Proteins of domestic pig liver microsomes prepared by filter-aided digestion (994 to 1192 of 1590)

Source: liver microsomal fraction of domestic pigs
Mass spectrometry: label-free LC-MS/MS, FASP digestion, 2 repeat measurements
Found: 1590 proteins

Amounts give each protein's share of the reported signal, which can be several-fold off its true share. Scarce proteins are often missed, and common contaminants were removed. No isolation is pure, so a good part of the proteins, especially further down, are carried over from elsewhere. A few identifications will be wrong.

| rank | gene | protein | share (ppm) |
| --- | --- | --- | --- |
| 994 | SH3GLB2 | SH3 domain containing GRB2 like, endophilin B2 | 56 |
| 995 | SLCO1B3 | Solute carrier organic anion transporter family member | 56 |
| 996 | SERPINH1 | Serpin H1 precursor | 56 |
| 997 | LOC110255463 | Vacuolar protein sorting-associated protein 26B | 56 |
| 998 | PSMD9 | Uncharacterized protein | 56 |
| 999 | A0A286ZV86 | Uncharacterized protein | 56 |
| 1000 | COQ7 | 5-demethoxyubiquinone hydroxylase, mitochondrial | 56 |
| 1001 | HINT1 | Uncharacterized protein | 56 |
| 1002 | NUDT21 | Cleavage and polyadenylation specificity factor subunit 5 | 56 |
| 1003 | UOX | Uricase | 55 |
| 1004 | PRMT1 | Protein arginine methyltransferase 1 | 55 |
| 1005 | ABCC6 | ATP binding cassette subfamily C member 6 | 55 |
| 1006 | CTNND1 | Catenin delta 1 | 55 |
| 1007 | SSR4 | Signal sequence receptor subunit 4 | 55 |
| 1008 | GLS2 | Glutaminase 2 | 55 |
| 1009 | SNX2 | Sorting nexin 2 | 55 |
| 1010 | RBMX | RNA-binding motif protein, X chromosome | 55 |
| 1011 | SEPSECS | O-phosphoseryl-tRNA(Sec) selenium transferase | 54 |
| 1012 | GLG1 | Golgi glycoprotein 1 | 54 |
| 1013 | NDUFV2 | Uncharacterized protein | 54 |
| 1014 | AK3 | GTP:AMP phosphotransferase AK3, mitochondrial | 54 |
| 1015 | PTGES3 | Prostaglandin E synthase 3 | 53 |
| 1016 | DIABLO | Diablo homolog, mitochondrial | 53 |
| 1017 | TXNRD1 | Thioredoxin reductase 1, cytoplasmic | 52 |
| 1018 | TAPBP | TAP binding protein | 52 |
| 1019 | ITGAL | Integrin alpha-L precursor | 52 |
| 1020 | RRAS | RAS related | 52 |
| 1021 | CNP | 2,3-cyclic-nucleotide 3-phosphodiesterase | 52 |
| 1022 | PCBD1 | Pterin-4-alpha-carbinolamine dehydratase | 52 |
| 1023 | SEC23IP | SEC23 interacting protein | 52 |
| 1024 | TMLHE | Trimethyllysine hydroxylase, epsilon | 52 |
| 1025 | CSNK2A1 | Uncharacterized protein | 52 |
| 1026 | SERPINB1 | Leukocyte elastase inhibitor | 51 |
| 1027 | TPRKB | EKC/KEOPS complex subunit TPRKB | 51 |
| 1028 | D2HGDH | Galactose-3-O-sulfotransferase 2 | 51 |
| 1029 | ARHGAP1 | Rho GTPase activating protein 1 | 51 |
| 1030 | STAB2 | Uncharacterized protein | 51 |
| 1031 | UBTF | Upstream binding transcription factor, RNA polymerase I | 51 |
| 1032 | ATP5PB | ATP synthase peripheral stalk-membrane subunit b | 51 |
| 1033 | OXSM | 3-oxoacyl-[acyl-carrier-protein] synthase, mitochondrial | 51 |
| 1034 | SEPT9 | Septin 9 | 51 |
| 1035 | CTNNA1 | Catenin alpha 1 | 51 |
| 1036 | EHD4 | EH domain containing 4 | 50 |
| 1037 | F2 | Prothrombin | 50 |
| 1038 | ALCAM | Activated leukocyte cell adhesion molecule | 50 |
| 1039 | I3LAM3 | Uncharacterized protein | 50 |
| 1040 | C1QBP | Mitochondrial complement component 1 Q subcomponent-binding protein | 50 |
| 1041 | SQLE | Squalene monooxygenase | 50 |
| 1042 | MRPS7 | Mitochondrial ribosomal protein S7 | 49 |
| 1043 | FAM69A | Family with sequence similarity 69 member A | 49 |
| 1044 | NSFL1C | NSFL1 cofactor p47 | 49 |
| 1045 | UBR4 | Ubiquitin protein ligase E3 component n-recognin 4 | 49 |
| 1046 | PLPBP | Pyridoxal phosphate homeostasis protein | 49 |
| 1047 | HOGA1 | 4-hydroxy-2-oxoglutarate aldolase, mitochondrial | 49 |
| 1048 | STAT3 | Signal transducer and activator of transcription 3 | 48 |
| 1049 | SPCS3 | Signal peptidase complex subunit 3 | 48 |
| 1050 | LCP1 | Lymphocyte cytosolic protein 1 | 48 |
| 1051 | LPP | LIM domain containing preferred translocation partner in lipoma | 48 |
| 1052 | UBA52/UBC | Ubiquitin-ribosomal protein eL40 fusion protein | 48 |
| 1053 | HNRNPAB | Heterogeneous nuclear ribonucleoprotein A/B | 48 |
| 1054 | ZADH2 | Zinc binding alcohol dehydrogenase domain containing 2 | 48 |
| 1055 | COPS2 | COP9 signalosome complex subunit 2 | 48 |
| 1056 | CNPY2 | Protein canopy homolog 2 precursor | 48 |
| 1057 | GCSH | Uncharacterized protein | 47 |
| 1058 | TIMM44 | Translocase of inner mitochondrial membrane 44 | 47 |
| 1059 | CTSA | Carboxypeptidase | 47 |
| 1060 | SACM1L | SAC1 like phosphatidylinositide phosphatase | 47 |
| 1061 | CD5L | CD5 antigen-like precursor | 47 |
| 1062 | MRPS17 | Uncharacterized protein | 47 |
| 1063 | XYLB | Xylulokinase | 47 |
| 1064 | MARS | Methionyl-tRNA synthetase | 47 |
| 1065 | GMPR | GMP reductase | 46 |
| 1066 | CSDE1 | Cold shock domain containing E1 | 46 |
| 1067 | DPP4 | Dipeptidyl peptidase 4 | 46 |
| 1068 | NAP1L1 | Nucleosome assembly protein 1-like 1 | 46 |
| 1069 | SOD2 | Superoxide dismutase [Mn], mitochondrial | 46 |
| 1070 | PDXDC1 | Pyridoxal dependent decarboxylase domain containing 1 | 46 |
| 1071 | F11R | F11 receptor | 45 |
| 1072 | SEC11A | Signal peptidase complex catalytic subunit SEC11 | 45 |
| 1073 | MRPS27 | Uncharacterized protein | 45 |
| 1074 | SCAF4 | SR-related CTD associated factor 4 | 45 |
| 1075 | CDC37 | Hsp90 co-chaperone Cdc37 | 45 |
| 1076 | ASMTL | Acetylserotonin O-methyltransferase like | 45 |
| 1077 | ATP11C | Phospholipid-transporting ATPase | 44 |
| 1078 | LDHD | Lactate dehydrogenase D | 44 |
| 1079 | ASPN | Asporin | 44 |
| 1080 | ACTR1B | ARP1 actin related protein 1 homolog B | 44 |
| 1081 | SCAMP2 | Secretory carrier-associated membrane protein | 44 |
| 1082 | RPS27 | 40S ribosomal protein S27 | 44 |
| 1083 | PEPD | Peptidase D | 43 |
| 1084 | ANXA13 | Annexin | 43 |
| 1085 | EIF2AK2 | Interferon-induced, double-stranded RNA-activated protein kinase | 43 |
| 1086 | SNRPD2 | Small nuclear ribonucleoprotein Sm D2 | 43 |
| 1087 | RPS21 | Small ribosomal subunit protein eS21 | 43 |
| 1088 | RCN1 | Uncharacterized protein | 43 |
| 1089 | CTSB | Cathepsin B | 43 |
| 1090 | USP9X | Ubiquitin specific peptidase 9, X-linked | 43 |
| 1091 | RPL34 | Large ribosomal subunit protein eL34 | 42 |
| 1092 | CUL3 | Cullin 3 | 42 |
| 1093 | TFR2 | Transferrin receptor 2 | 42 |
| 1094 | nmp-200 | Nuclear matrix protein 200 | 42 |
| 1095 | GPHN | Gephyrin | 42 |
| 1096 | SNRPA1 | Small nuclear ribonucleoprotein polypeptide A | 41 |
| 1097 | COQ8A | Coenzyme Q8A | 41 |
| 1098 | SLA-8 | MHC class I antigen 8 precursor | 41 |
| 1099 | STOML2 | Stomatin like 2 | 41 |
| 1100 | HSPA4 | Heat shock protein family A (Hsp70) member 4 | 41 |
| 1101 | DHCR24 | Delta(24)-sterol reductase | 41 |
| 1102 | MSMO1 | Methylsterol monooxygenase 1 | 41 |
| 1103 | CARNS1 | Carnosine synthase 1 | 41 |
| 1104 | NT5E | 5-nucleotidase ecto | 41 |
| 1105 | HSD3B7 | Hydroxy-delta-5-steroid dehydrogenase, 3 beta- and steroid delta-isomerase 7 | 40 |
| 1106 | GPS1 | G protein pathway suppressor 1 | 40 |
| 1107 | COL12A1 | Collagen type XII alpha 1 chain | 40 |
| 1108 | KMO | Kynurenine 3-monooxygenase | 40 |
| 1109 | PPA2 | Pyrophosphatase (inorganic) 2 | 40 |
| 1110 | GCLC | Glutamate-cysteine ligase catalytic subunit | 40 |
| 1111 | ARL6IP1 | ADP-ribosylation factor-like protein 6-interacting protein 1 | 40 |
| 1112 | SNRPE | Small nuclear ribonucleoprotein E | 39 |
| 1113 | RIPK3 | Receptor interacting serine/threonine kinase 3 | 39 |
| 1114 | GLCE | Glucuronic acid epimerase | 39 |
| 1115 | CCAR1 | Cell division cycle and apoptosis regulator 1 | 39 |
| 1116 | COL14A1 | Collagen type XIV alpha 1 chain | 39 |
| 1117 | SCLY | Selenocysteine lyase | 39 |
| 1118 | FECH | Ferrochelatase | 39 |
| 1119 | TAGLN2 | Transgelin | 39 |
| 1120 | ST13 | Uncharacterized protein | 39 |
| 1121 | XPO7 | Exportin 7 | 39 |
| 1122 | GK | Glycerol kinase | 39 |
| 1123 | OSBP | Oxysterol-binding protein | 39 |
| 1124 | IYD | Iodotyrosine deiodinase 1 | 39 |
| 1125 | PNPT1 | Polyribonucleotide nucleotidyltransferase 1, mitochondrial | 38 |
| 1126 | ARPC1A | Actin-related protein 2/3 complex subunit | 38 |
| 1127 | PDCD6 | Programmed cell death 6 | 38 |
| 1128 | GAR1 | H/ACA ribonucleoprotein complex subunit | 38 |
| 1129 | ESYT1 | Extended synaptotagmin 1 | 38 |
| 1130 | GBA1 | Lysosomal acid glucosylceramidase | 38 |
| 1131 | ITGA9 | Integrin subunit alpha 9 | 38 |
| 1132 | RTN3 | Reticulon | 38 |
| 1133 | ASPH | Aspartate beta-hydroxylase | 37 |
| 1134 | SF3B6 | Splicing factor 3b subunit 6 | 37 |
| 1135 | STIM1 | Stromal interaction molecule 1 precursor | 37 |
| 1136 | ZMPSTE24 | Zinc metallopeptidase STE24 | 37 |
| 1137 | VPS26C | VPS26 endosomal protein sorting factor C | 37 |
| 1138 | STX12 | Syntaxin-12 | 37 |
| 1139 | ETF1 | Eukaryotic translation termination factor 1 | 37 |
| 1140 | FHL1 | Four and a half LIM domains protein 1 | 37 |
| 1141 | GNPNAT1 | Glucosamine 6-phosphate N-acetyltransferase | 37 |
| 1142 | EIF3I | Eukaryotic translation initiation factor 3 subunit I | 37 |
| 1143 | SLC31A1 | High affinity copper uptake protein 1 | 37 |
| 1144 | ACACA | Acetyl-CoA carboxylase 1 | 37 |
| 1145 | DECR2 | 2,4-dienoyl-CoA reductase 2 | 37 |
| 1146 | CAPN2 | Calpain-2 catalytic subunit | 37 |
| 1147 | NPL | N-acetylneuraminate lyase | 37 |
| 1148 | DNAJB11 | DnaJ homolog subfamily B member 11 precursor | 37 |
| 1149 | TBL2 | Transducin beta like 2 | 37 |
| 1150 | HMOX2 | Heme oxygenase | 37 |
| 1151 | RSU1 | Uncharacterized protein | 36 |
| 1152 | COL6A5 | Collagen type VI alpha 5 chain | 36 |
| 1153 | ESD | S-formylglutathione hydrolase | 36 |
| 1154 | HARS | Histidyl-tRNA synthetase | 36 |
| 1155 | LOC100623504 | UDP-glucuronosyltransferase | 36 |
| 1156 | ATP6V1B2 | ATPase H+ transporting V1 subunit B2 | 36 |
| 1157 | MSRA | Methionine sulfoxide reductase A | 36 |
| 1158 | TJP1 | Uncharacterized protein | 36 |
| 1159 | GNMT | Glycine N-methyltransferase | 35 |
| 1160 | RUVBL2 | RuvB-like helicase | 35 |
| 1161 | WDR61 | WD repeat domain 61 | 35 |
| 1162 | L2HGDH | L-2-hydroxyglutarate dehydrogenase | 35 |
| 1163 | MPC2 | Mitochondrial pyruvate carrier | 35 |
| 1164 | CPOX | Oxygen-dependent coproporphyrinogen-III oxidase, mitochondrial | 35 |
| 1165 | SRP9 | Signal recognition particle 9 kDa protein | 35 |
| 1166 | VTN | Vitronectin | 34 |
| 1167 | DCTN1 | Dynactin subunit 1 | 34 |
| 1168 | DHFR | Dihydrofolate reductase | 34 |
| 1169 | SMC3 | Structural maintenance of chromosomes protein | 34 |
| 1170 | WASHC5 | WASH complex subunit 5 | 34 |
| 1171 | DNAJC3 | DnaJ homolog subfamily C member 3 precursor | 34 |
| 1172 | Gne | Bifunctional UDP-N-acetylglucosamine 2-epimerase/N-acetylmannosamine kinase | 34 |
| 1173 | LOC100523668 | Interferon-induced guanylate-binding protein 1 | 34 |
| 1174 | PTRH2 | Peptidyl-tRNA hydrolase 2 | 34 |
| 1175 | CTNNB1 | Catenin beta-1 | 34 |
| 1176 | MIA3 | MIA family member 3, ER export factor | 34 |
| 1177 | CYP3A22 | Cytochrome P450 3A | 34 |
| 1178 | CFB | Complement factor B | 34 |
| 1179 | ABCA8 | ATP binding cassette subfamily A member 8 | 33 |
| 1180 | ITGB2 | Integrin beta-2 | 33 |
| 1181 | PLIN3 | Perilipin-3 | 33 |
| 1182 | CSNK2B | Casein kinase II subunit beta | 33 |
| 1183 | VPS26A | VPS26, retromer complex component A | 33 |
| 1184 | CYP3A29 | Cytochrome P450 3A29 | 33 |
| 1185 | FLOT2 | Flotillin 2 | 33 |
| 1186 | PRRC1 | Proline rich coiled-coil 1 | 33 |
| 1187 | LANCL1 | LanC like 1 | 32 |
| 1188 | CPT1A | Carnitine O-palmitoyltransferase 1, liver isoform | 32 |
| 1189 | LOC733637 | Myosin regulatory light chain 2 protein isoform 1 | 32 |
| 1190 | MRPS9 | 28S ribosomal protein S9, mitochondrial | 32 |
| 1191 | CA2 | Carbonic anhydrase 2 | 32 |
| 1192 | SMC1A | Structural maintenance of chromosomes 1A | 32 |